**Saccharomyces cerevisiae TRS65 (Trafficking protein particle complex II-specific subunit 65)**

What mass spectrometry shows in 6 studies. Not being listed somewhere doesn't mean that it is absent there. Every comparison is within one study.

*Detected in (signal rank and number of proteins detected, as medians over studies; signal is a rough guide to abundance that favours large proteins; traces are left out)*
• cultured cells | rank 2400 of 3900 (5 studies, 1500 to 2700)

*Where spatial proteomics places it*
• golgi apparatus | yeast cells
• Golgi apparatus | yeast cells

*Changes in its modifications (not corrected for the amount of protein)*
• S388 phosphorylation (P32893): nitrogen starvation vs exponential growth, wild type, in Saccharomyces cerevisiae wild-type cells grown in synthetic dextrose complete medium: 1.7x higher (n=6)
• S390 phosphorylation (P32893): nitrogen starvation vs exponential growth, wild type, in Saccharomyces cerevisiae wild-type cells grown in synthetic dextrose complete medium: 2.9x higher (n=6)